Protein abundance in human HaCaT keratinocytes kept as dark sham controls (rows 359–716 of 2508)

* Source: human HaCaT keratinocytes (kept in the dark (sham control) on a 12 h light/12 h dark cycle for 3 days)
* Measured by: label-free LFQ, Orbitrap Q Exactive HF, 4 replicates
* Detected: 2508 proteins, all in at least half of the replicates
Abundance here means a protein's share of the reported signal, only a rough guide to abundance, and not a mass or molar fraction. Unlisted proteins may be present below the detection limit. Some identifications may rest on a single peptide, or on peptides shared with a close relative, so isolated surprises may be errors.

PRPF19 (Pre-mRNA-processing factor 19): 0.052%; HNRNPAB (Heterogeneous nuclear ribonucleoprotein A/B): 0.051%; RALY (RNA-binding protein Raly): 0.051%; SEPTIN9 (Septin-9): 0.051%; CALR (Calreticulin): 0.051%; RPL37A (Large ribosomal subunit protein eL43): 0.051%; MYL12B/MYL12A/MYL9 (Myosin regulatory light chain 12B): 0.051%; CALM1 (Calmodulin): 0.051%; TLN1 (Talin-1): 0.051%.
RPL35A (Large ribosomal subunit protein eL33): 0.05%; COPA (Coatomer subunit alpha): 0.05%; KIF5B (Kinesin-1 heavy chain): 0.05%; RPL26 (Large ribosomal subunit protein uL24): 0.05%; RPL30 (Large ribosomal subunit protein eL30): 0.05%; ACTR2 (Actin-related protein 2): 0.049%; SERPINB13 (SERPINB13 protein): 0.049%; DDX5 (Probable ATP-dependent RNA helicase DDX5): 0.049%; PPP1CB (Serine/threonine-protein phosphatase PP1-beta catalytic subunit): 0.049%.
EIF4G1 (Eukaryotic translation initiation factor 4 gamma 1): 0.048%; TNKS1BP1 (182 kDa tankyrase-1-binding protein): 0.048%; RBM3 (RNA-binding protein 3): 0.048%; PSME1 (Proteasome activator complex subunit 1): 0.047%; SAFB (Scaffold attachment factor B1): 0.046%; TAF15 (TATA-binding protein-associated factor 2N): 0.046%; RPS15A (Small ribosomal subunit protein uS8): 0.046%; KHSRP (Far upstream element-binding protein 2): 0.046%; RPS23 (Small ribosomal subunit protein uS12): 0.046%.
RPL21 (Large ribosomal subunit protein eL21): 0.046%; TUBB8/TUBB8B (Tubulin beta-8 chain): 0.046%; IDH3A (Isocitrate dehydrogenase [NAD] subunit alpha, mitochondrial): 0.046%; PTGES3 (Prostaglandin E synthase 3): 0.046%; YWHAH (14-3-3 protein eta): 0.046%; LIMA1 (LIM domain and actin-binding protein 1): 0.046%; AK2 (Adenylate kinase 2, mitochondrial): 0.046%; EEF1B2 (Elongation factor 1-beta): 0.045%; KTN1 (Kinectin): 0.045%.
ST13/ST13P4/ST13P5 (Hsc70-interacting protein): 0.045%; RPS14 (Small ribosomal subunit protein uS11): 0.045%; TJP2 (Tight junction protein 2): 0.045%; LGALS3 (Galectin-3): 0.045%; HEL-S-95n (Sorbitol dehydrogenase): 0.045%; IMMT (MICOS complex subunit MIC60): 0.045%; TXNDC17 (Thioredoxin domain-containing protein 17): 0.045%; CAPZA1 (F-actin-capping protein subunit alpha-1): 0.044%; RBBP7 (Histone-binding protein RBBP7): 0.044%.
DDB1 (DNA damage-binding protein 1): 0.044%; CAPZB (F-actin-capping protein subunit beta): 0.044%; CAPN1 (Calpain-1 catalytic subunit): 0.043%; GNB1 (Guanine nucleotide-binding protein G(I)/G(S)/G(T) subunit beta-1): 0.043%; GMPS (GMP synthase [glutamine-hydrolyzing]): 0.043%; PRDX3 (Thioredoxin-dependent peroxide reductase, mitochondrial): 0.043%; RPS27 (Small ribosomal subunit protein eS27): 0.043%; EIF3C/EIF3CL (Eukaryotic translation initiation factor 3 subunit C): 0.042%; ACO2 (Aconitate hydratase, mitochondrial): 0.042%.
RARS1 (Arginine--tRNA ligase, cytoplasmic): 0.042%; MYO1B (Unconventional myosin-Ib): 0.042%; NSFL1C (NSFL1 cofactor p47): 0.042%; SSB (Lupus La protein): 0.042%; RPL23 (Large ribosomal subunit protein uL14): 0.042%; MT2A/MT1X/MT1G (Metallothionein-2): 0.042%; EIF3B (Eukaryotic translation initiation factor 3 subunit B): 0.042%; GOT1 (Aspartate aminotransferase, cytoplasmic): 0.041%; ETFB (Electron transfer flavoprotein subunit beta): 0.041%.
ACTR3 (Actin-related protein 3): 0.041%; IMPDH2 (Inosine-5'-monophosphate dehydrogenase 2): 0.041%; EIF3F (Eukaryotic translation initiation factor 3 subunit F): 0.041%; MACROH2A1 (Core histone macro-H2A.1): 0.04%; SARG (Specifically androgen-regulated gene protein): 0.04%; PSMA3 (Proteasome subunit alpha type-3): 0.04%; CYCS (Cytochrome c): 0.04%; OAT (Ornithine aminotransferase, mitochondrial): 0.039%; SF3B2 (Splicing factor 3B subunit 2): 0.039%.
ATP1A1 (Sodium/potassium-transporting ATPase subunit alpha-1): 0.039%; AP2B1 (AP-2 complex subunit beta): 0.039%; SF3A3 (Splicing factor 3A subunit 3): 0.039%; MYO1C (Unconventional myosin-Ic): 0.039%; RPL35 (Large ribosomal subunit protein uL29): 0.039%; H2AZ2/H2AZ1 (Histone H2A.V): 0.039%; PSMC6 (26S proteasome regulatory subunit 10B): 0.039%; CTSB (Cathepsin B): 0.039%; SEPTIN2 (Septin-2): 0.039%.
ARHGDIA (Rho GDP-dissociation inhibitor 1): 0.038%; PSMB5 (Proteasome subunit beta type-5): 0.038%; EPPK1 (Epiplakin): 0.038%; PRKDC (DNA-dependent protein kinase catalytic subunit): 0.038%; CNDP2 (Cytosolic non-specific dipeptidase): 0.038%; RAD23B (UV excision repair protein RAD23 homolog B): 0.038%; SRI (Sorcin): 0.038%; PNP (Purine nucleoside phosphorylase): 0.038%; PSMB1 (Proteasome subunit beta type-1): 0.038%.
ADH5 (Alcohol dehydrogenase class-3): 0.037%; ADK (Adenosine kinase): 0.037%; BUB3 (Mitotic checkpoint protein BUB3): 0.037%; LAD1 (Ladinin-1): 0.037%; RPL34 (Large ribosomal subunit protein eL34): 0.037%; SNRNP70 (U1 small nuclear ribonucleoprotein 70 kDa): 0.037%; PSMC2 (26S proteasome regulatory subunit 7): 0.037%; TPD52L2 (Tumor protein D54): 0.037%; B4DMU8 (cDNA FLJ53063, highly similar to Tubulin beta-7 chain): 0.036%.
EIF3I (Eukaryotic translation initiation factor 3 subunit I): 0.036%; S100A13 (Protein S100-A13): 0.036%; UBA52 (Ubiquitin-ribosomal protein eL40 fusion protein): 0.036%; ECHS1 (Enoyl-CoA hydratase, mitochondrial): 0.036%; CAND1 (Cullin-associated NEDD8-dissociated protein 1): 0.036%; CBR1 (Carbonyl reductase [NADPH] 1): 0.036%; RPL9 (Large ribosomal subunit protein uL6): 0.036%; ARF1/ARF3 (ADP-ribosylation factor 1): 0.036%; SEPTIN7 (Septin-7): 0.036%.
EIF4H (Eukaryotic translation initiation factor 4H): 0.036%; PSMC4 (26S proteasome regulatory subunit 6B): 0.036%; HK1 (Hexokinase-1): 0.036%; EGFR (Epidermal growth factor receptor): 0.036%; PAICS (Bifunctional phosphoribosylaminoimidazole carboxylase/phosphoribosylaminoimidazole succinocarboxamide synthetase): 0.036%; PSMD11 (26S proteasome non-ATPase regulatory subunit 11): 0.035%; SUB1 (Activated RNA polymerase II transcriptional coactivator p15): 0.035%; EHD1 (EH domain-containing protein 1): 0.035%; B3KUB6 (cDNA FLJ39529 fis, clone PUAEN2004067, highly similar to Band 4.1-like protein 1): 0.035%.
FDPS (Farnesyl pyrophosphate synthase): 0.035%; DHX15 (ATP-dependent RNA helicase DHX15): 0.035%; RPL27 (Large ribosomal subunit protein eL27): 0.035%; GSTO1 (Glutathione S-transferase omega-1): 0.035%; CAT (Catalase): 0.035%; H1-2 (Histone H1.2): 0.035%; IPO5 (Importin-5): 0.034%; SUPT16H (FACT complex subunit SPT16): 0.034%; EIF4B (Eukaryotic translation initiation factor 4B): 0.034%.
GLO1 (Lactoylglutathione lyase): 0.034%; RPS13 (Small ribosomal subunit protein uS15): 0.034%; RCC2 (Protein RCC2): 0.034%; EIF6 (Eukaryotic translation initiation factor 6): 0.034%; MRPL12 (Large ribosomal subunit protein bL12m): 0.034%; LYPLA1 (Acyl-protein thioesterase 1): 0.034%; SF3A1 (Splicing factor 3A subunit 1): 0.034%; RPL14 (Large ribosomal subunit protein eL14): 0.034%; RPS27A (Ubiquitin-ribosomal protein eS31 fusion protein): 0.034%.
ARCN1 (Coatomer subunit delta): 0.034%; OGDH (2-oxoglutarate dehydrogenase complex component E1): 0.034%; BCLAF1 (Bcl-2-associated transcription factor 1): 0.034%; ANXA11 (Annexin A11): 0.034%; RAB1B/RAB1C (Ras-related protein Rab-1B): 0.034%; VPS29 (Vacuolar protein sorting-associated protein 29): 0.034%; RANBP2 (E3 SUMO-protein ligase RanBP2): 0.034%; PSMB6 (Proteasome subunit beta type-6): 0.033%; SUMO2 (Small ubiquitin-related modifier 2): 0.033%.
OTUB1 (Ubiquitin thioesterase OTUB1): 0.033%; STRAP (Serine-threonine kinase receptor-associated protein): 0.033%; CSRP1 (Cysteine and glycine-rich protein 1): 0.033%; GART (Trifunctional purine biosynthetic protein adenosine-3): 0.033%; AKR1A1 (Aldo-keto reductase family 1 member A1): 0.033%; TCOF1 (Treacle protein): 0.033%; RPL24 (Large ribosomal subunit protein eL24): 0.033%; VPS26A (Vacuolar protein sorting-associated protein 26A): 0.033%; EIF5 (Eukaryotic translation initiation factor 5): 0.033%.
NPEPPS (Puromycin-sensitive aminopeptidase): 0.032%; HSD17B4 (Peroxisomal multifunctional enzyme type 2): 0.032%; DBNL (Drebrin-like protein): 0.032%; MARCKS (Myristoylated alanine-rich C-kinase substrate): 0.032%; PSMD7 (26S proteasome non-ATPase regulatory subunit 7): 0.032%; ASS1 (Argininosuccinate synthase): 0.032%; RPL22 (Large ribosomal subunit protein eL22): 0.032%; TCERG1 (Transcription elongation regulator 1): 0.032%; SNRPN/SNRPB (Small nuclear ribonucleoprotein-associated protein N): 0.032%.
UPF1 (Regulator of nonsense transcripts 1): 0.032%; IARS2 (Isoleucine--tRNA ligase, mitochondrial): 0.032%; DLST (Dihydrolipoyllysine-residue succinyltransferase component of 2-oxoglutarate dehydrogenase complex, mitochondrial): 0.032%; ARPC2 (Actin-related protein 2/3 complex subunit 2): 0.032%; PABPC4 (Polyadenylate-binding protein 4): 0.031%; PAK2 (Serine/threonine-protein kinase PAK 2): 0.031%; IGF2BP3 (Insulin-like growth factor 2 mRNA-binding protein 3): 0.031%; SRRM2 (Serine/arginine repetitive matrix protein 2): 0.031%; CORO1B (Coronin-1B): 0.031%.
TUBB2A/TUBB2B (Tubulin beta-2A chain): 0.031%; STMN1 (Stathmin): 0.031%; FAM83H (Protein FAM83H): 0.03%; RPS21 (Small ribosomal subunit protein eS21): 0.03%; BANF1 (Barrier-to-autointegration factor): 0.03%; RPS24 (Small ribosomal subunit protein eS24): 0.03%; PSMC3 (26S proteasome regulatory subunit 6A): 0.03%; SLC25A24 (Mitochondrial adenyl nucleotide antiporter SLC25A24): 0.03%; AIFM1 (Apoptosis-inducing factor 1, mitochondrial): 0.03%.
COPG1 (Coatomer subunit gamma-1): 0.03%; ANXA7 (Annexin A7): 0.03%; PDCD6IP (Programmed cell death 6-interacting protein): 0.03%; RAC1/RAC3 (Ras-related C3 botulinum toxin substrate 1): 0.03%; MAPRE1 (Microtubule-associated protein RP/EB family member 1): 0.03%; SNRPD3 (Small nuclear ribonucleoprotein Sm D3): 0.03%; PRPF8 (Pre-mRNA-processing-splicing factor 8): 0.03%; CDC42 (Cell division control protein 42 homolog): 0.03%; SDHA (Succinate dehydrogenase [ubiquinone] flavoprotein subunit, mitochondrial): 0.03%.
RNPEP (Aminopeptidase B): 0.03%; RANGAP1 (Ran GTPase-activating protein 1): 0.03%; EIF3M (Eukaryotic translation initiation factor 3 subunit M): 0.029%; NAP1L4 (Nucleosome assembly protein 1-like 4): 0.029%; IDH3B (Isocitrate dehydrogenase [NAD] subunit beta, mitochondrial): 0.029%; PRMT1 (Protein arginine N-methyltransferase 1): 0.029%; EHD2 (EH domain-containing protein 2): 0.029%; SERPINB10: 0.029%; CANX (Calnexin): 0.029%.
PSMD1 (26S proteasome non-ATPase regulatory subunit 1): 0.029%; DYNLL1 (Dynein light chain 1, cytoplasmic): 0.029%; CCAR2 (Cell cycle and apoptosis regulator protein 2): 0.029%; CLTB (Clathrin light chain B): 0.029%; S100A14 (Protein S100-A14): 0.029%; LRRC47 (Leucine-rich repeat-containing protein 47): 0.029%; DPYSL2 (Dihydropyrimidinase-related protein 2): 0.029%; RPS28 (Small ribosomal subunit protein eS28): 0.028%; NACA (Nascent polypeptide-associated complex subunit alpha): 0.028%.
MPST (3-mercaptopyruvate sulfurtransferase): 0.028%; AKR1B1 (Aldo-keto reductase family 1 member B1): 0.028%; RPN1 (Dolichyl-diphosphooligosaccharide--protein glycosyltransferase subunit 1): 0.028%; UCHL3 (Ubiquitin carboxyl-terminal hydrolase isozyme L3): 0.028%; LAMB3 (Laminin subunit beta-3): 0.028%; COMT (Catechol O-methyltransferase): 0.028%; PAFAH1B1 (Platelet-activating factor acetylhydrolase IB subunit beta): 0.028%; TARDBP (TAR DNA-binding protein 43): 0.027%; HMGB2 (High mobility group protein B2): 0.027%.
RPL17 (Large ribosomal subunit protein uL22): 0.027%; SF3B1 (Splicing factor 3B subunit 1): 0.027%; ARPC1B (Actin-related protein 2/3 complex subunit 1B): 0.027%; LARS1 (Leucine--tRNA ligase, cytoplasmic): 0.027%; IRF6 (Interferon regulatory factor 6): 0.027%; SUCLG1 (Succinate--CoA ligase [ADP/GDP-forming] subunit alpha, mitochondrial): 0.027%; VASP (Vasodilator-stimulated phosphoprotein): 0.027%; PIR (Pirin): 0.027%; DPP3 (Dipeptidyl peptidase 3): 0.027%.
COPB2 (Coatomer subunit beta'): 0.027%; GSPT1 (Eukaryotic peptide chain release factor GTP-binding subunit ERF3A): 0.027%; ERP44 (Endoplasmic reticulum resident protein 44): 0.026%; UQCRC1 (Cytochrome b-c1 complex subunit 1, mitochondrial): 0.026%; U2AF1 (Splicing factor U2AF 35 kDa subunit): 0.026%; HNRNPH3 (Heterogeneous nuclear ribonucleoprotein H3): 0.026%; THRAP3 (Thyroid hormone receptor-associated protein 3): 0.026%; SHMT1 (Serine hydroxymethyltransferase, cytosolic): 0.026%; HNRNPDL (Heterogeneous nuclear ribonucleoprotein D-like): 0.026%.
DBI (Acyl-CoA-binding protein): 0.026%; PSMB4 (Proteasome subunit beta type-4): 0.026%; TRIM25 (E3 ubiquitin/ISG15 ligase TRIM25): 0.026%; EIF3G (Eukaryotic translation initiation factor 3 subunit G): 0.026%; NIT2 (Omega-amidase NIT2): 0.026%; PSMD3 (26S proteasome non-ATPase regulatory subunit 3): 0.026%; SNU13 (NHP2-like protein 1): 0.026%; ZYX (Zyxin): 0.026%; PML (Protein PML): 0.025%.
HUWE1 (E3 ubiquitin-protein ligase HUWE1): 0.025%; VPS4B (Vacuolar protein sorting-associated protein 4B): 0.025%; RBM39 (RNA-binding protein 39): 0.025%; B2RCM3 (Calpain-2 catalytic subunit): 0.025%; PSME2 (Proteasome activator complex subunit 2): 0.025%; EEF1A2 (Elongation factor 1-alpha 2): 0.025%; H1-10 (Histone H1.10): 0.025%; DNM1L (Dynamin-1-like protein): 0.025%; PSMB2 (Proteasome subunit beta type-2): 0.025%.
PCK2 (Phosphoenolpyruvate carboxykinase [GTP], mitochondrial): 0.025%; FUBP3 (Far upstream element-binding protein 3): 0.025%; DIAPH1 (Protein diaphanous homolog 1): 0.025%; NUDC (Nuclear migration protein nudC): 0.024%; DEK (Protein DEK): 0.024%; COX5A (Cytochrome c oxidase subunit 5A, mitochondrial): 0.024%; SRSF7 (Serine/arginine-rich splicing factor 7): 0.024%; NUTF2 (Nuclear transport factor 2): 0.024%; RPL36AL/RPL36A (Ribosomal protein eL42-like): 0.024%.
CSNK2A1/CSNK2A3 (Casein kinase II subunit alpha): 0.024%; FAM120A (Constitutive coactivator of PPAR-gamma-like protein 1): 0.024%; PSMD5 (26S proteasome non-ATPase regulatory subunit 5): 0.024%; TRA2B (Transformer-2 protein homolog beta): 0.024%; MAT2A (S-adenosylmethionine synthase isoform type-2): 0.024%; FKBP1A (Peptidyl-prolyl cis-trans isomerase FKBP1A): 0.024%; AIMP2 (Aminoacyl tRNA synthase complex-interacting multifunctional protein 2): 0.024%; EIF3L (Eukaryotic translation initiation factor 3 subunit L): 0.024%; SEPTIN11 (Septin-11): 0.024%.
SERPINB6 (Serpin B6): 0.024%; GLOD4 (Glyoxalase domain-containing protein 4): 0.024%; PSMB3 (Proteasome subunit beta type-3): 0.024%; NIBAN2 (Protein Niban 2): 0.024%; LARP1 (La-related protein 1): 0.024%; NUCKS1 (Nuclear ubiquitous casein and cyclin-dependent kinase substrate 1): 0.024%; U2AF2 (Splicing factor U2AF 65 kDa subunit): 0.024%; FARSA (Phenylalanine--tRNA ligase alpha subunit): 0.024%; ALDH9A1 (4-trimethylaminobutyraldehyde dehydrogenase): 0.023%.
DNAJB1 (DnaJ homolog subfamily B member 1): 0.023%; CDC37 (Hsp90 co-chaperone Cdc37): 0.023%; EIF3J (Eukaryotic translation initiation factor 3 subunit J): 0.023%; SRP9 (Signal recognition particle 9 kDa protein): 0.023%; ALDH7A1 (Alpha-aminoadipic semialdehyde dehydrogenase): 0.023%; EFTUD2 (116 kDa U5 small nuclear ribonucleoprotein component): 0.023%; SCP2 (Sterol carrier protein 2): 0.023%; SVIL (Supervillin): 0.023%; ACADVL (Very long-chain specific acyl-CoA dehydrogenase, mitochondrial): 0.023%.
DDX6 (Probable ATP-dependent RNA helicase DDX6): 0.023%; GTF2I (General transcription factor II-I): 0.023%; TRAP1 (Heat shock protein 75 kDa, mitochondrial): 0.023%; CD109 (CD109 antigen): 0.023%; SNRPF (Small nuclear ribonucleoprotein F): 0.023%; AK1 (Adenylate kinase isoenzyme 1): 0.023%; AIMP1 (Aminoacyl tRNA synthase complex-interacting multifunctional protein 1): 0.023%; CARS2 (Probable cysteine--tRNA ligase, mitochondrial): 0.023%; PSMD4 (26S proteasome non-ATPase regulatory subunit 4): 0.023%.
SH2D3C (SH2 domain-containing protein 3C): 0.023%, found in 2 of 4; ELOC (Elongin-C): 0.023%; SNRNP200 (U5 small nuclear ribonucleoprotein 200 kDa helicase): 0.023%; HNRNPH2 (Heterogeneous nuclear ribonucleoprotein H2): 0.023%; NHERF1 (Na(+)/H(+) exchange regulatory cofactor NHE-RF1): 0.023%; PPP2CB (Serine/threonine-protein phosphatase 2A catalytic subunit beta isoform): 0.023%; UBE2V1 (Ubiquitin-conjugating enzyme E2 variant 1): 0.022%; ATP5IF1 (ATPase inhibitor, mitochondrial): 0.022%; PUF60 (Poly(U)-binding-splicing factor PUF60): 0.022%.
DKC1 (H/ACA ribonucleoprotein complex subunit DKC1): 0.022%; SRRT (Serrate RNA effector molecule homolog): 0.022%; H2BC26 (Histone H2B type 3-B): 0.022%, found in 3 of 4; UBE2N/UBE2NL (Ubiquitin-conjugating enzyme E2 N): 0.022%; FBL (rRNA 2'-O-methyltransferase fibrillarin): 0.022%; BTF3 (Transcription factor BTF3): 0.022%; TOMM70 (Mitochondrial import receptor subunit TOM70): 0.022%; PSMC5 (26S proteasome regulatory subunit 8): 0.022%; EIF3H (Eukaryotic translation initiation factor 3 subunit H): 0.022%.
TXNL1 (Thioredoxin-like protein 1): 0.022%; XPO1 (Exportin-1): 0.022%; PDIA6 (Protein disulfide-isomerase A6): 0.022%; SRP14 (Signal recognition particle 14 kDa protein): 0.022%; UBE2I (SUMO-conjugating enzyme UBC9): 0.022%; IGF2BP2 (Insulin-like growth factor 2 mRNA-binding protein 2): 0.022%; NASP (Nuclear autoantigenic sperm protein): 0.022%; MYH14 (Myosin-14): 0.022%; PSAP (Prosaposin): 0.021%.
SAR1A (Small COPII coat GTPase SAR1A): 0.021%; RSL1D1 (Ribosomal L1 domain-containing protein 1): 0.021%; IFI16: 0.021%; SH3BGRL3 (SH3 domain-binding glutamic acid-rich-like protein 3): 0.021%; FKBP3 (Peptidyl-prolyl cis-trans isomerase FKBP3): 0.021%; USP5 (Ubiquitin carboxyl-terminal hydrolase 5): 0.021%; SSRP1 (FACT complex subunit SSRP1): 0.021%; ATP5F1C (ATP synthase F(1) complex subunit gamma, mitochondrial): 0.021%; ACSS2 (Acetyl-coenzyme A synthetase, cytoplasmic): 0.021%.
PAFAH1B2 (Platelet-activating factor acetylhydrolase IB subunit alpha2): 0.021%; GLRX3 (Glutaredoxin-3): 0.021%; ALYREF (THO complex subunit 4): 0.021%; COX5B (Cytochrome c oxidase subunit 5B, mitochondrial): 0.021%; TJP1 (Tight junction protein 1): 0.021%; CSNK2B (Casein kinase II subunit beta): 0.021%; AK4 (Adenylate kinase 4, mitochondrial): 0.021%; GSR (Glutathione reductase, mitochondrial): 0.021%; MVP (Major vault protein): 0.021%.
FEN1 (Flap endonuclease 1): 0.021%; SARS1 (Serine--tRNA ligase, cytoplasmic): 0.021%; PABPN1 (Polyadenylate-binding protein 2): 0.021%; TACSTD2 (Tumor-associated calcium signal transducer 2): 0.021%; NDUFS1 (NADH-ubiquinone oxidoreductase 75 kDa subunit, mitochondrial): 0.021%; UBQLN1 (Ubiquilin-1): 0.021%; VAPA (Vesicle-associated membrane protein-associated protein A): 0.021%; DUT (Deoxyuridine 5'-triphosphate nucleotidohydrolase, mitochondrial): 0.02%; TMOD3 (Tropomodulin-3): 0.02%.
ACIN1 (Apoptotic chromatin condensation inducer in the nucleus): 0.02%; SEC16A (Protein transport protein Sec16A): 0.02%; DECR1 (2,4-dienoyl-CoA reductase [(3E)-enoyl-CoA-producing], mitochondrial): 0.02%; MAP2K1 (Dual specificity mitogen-activated protein kinase kinase 1): 0.02%; HSPA2 (Heat shock-related 70 kDa protein 2): 0.02%; PURB (Transcriptional regulator protein Pur-beta): 0.02%; RRBP1 (Ribosome-binding protein 1): 0.02%.